## sds22 GH07711p in Drosophila melanogaster [Q9VEK8]

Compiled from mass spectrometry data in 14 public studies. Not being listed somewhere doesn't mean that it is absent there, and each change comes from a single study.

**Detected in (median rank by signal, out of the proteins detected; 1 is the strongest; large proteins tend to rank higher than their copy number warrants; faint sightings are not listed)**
testis [rank 540 of 5700 (1 study)]
S2R+ cells [rank 780 of 4200 (1 study)]
prepupa [rank 1400 of 6900 (1 study)]
embryo [rank 710 of 1600 (1 study)]
midgut [rank 1200 of 2400 (1 study)]
whole body [rank 1900 of 4900 (2 studies, 1800 to 1900)]
head [rank 1900 of 5300 (3 studies, 1700 to 2100)]
larva [rank 2400 of 5100 (2 studies, 2000 to 2700)]

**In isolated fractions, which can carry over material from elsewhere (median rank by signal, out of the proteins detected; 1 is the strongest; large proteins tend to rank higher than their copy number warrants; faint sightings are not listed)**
L2-4 cells, cytoplasm [rank 430 of 3300 (1 study)]
L2-4 cells, membranes [rank 670 of 3900 (1 study)]
L2-4 cells, soluble nuclear extract [rank 900 of 3800 (1 study)]

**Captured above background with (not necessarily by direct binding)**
cytosolic V5-TurboID vs lacZ without TurboID, in NeutrAvidin pull-downs of biotinylated proteins from fat body of Drosophila melanogaster larvae 6 h after wing imaginal disc ablation: quantified only in cytosolic V5-TurboID (n=3)
anti-BRP immunoprecipitation vs IgG control, in immunoprecipitates from synaptosome preparations of adult Drosophila melanogaster heads: 8.1x (n=4)
Cmb:GFP with GFP nanobody-TurboID vs flies without Cmb:GFP, in streptavidin pull-downs from testes lysates of Drosophila expressing GFP nanobody-TurboID: 2x (n=3)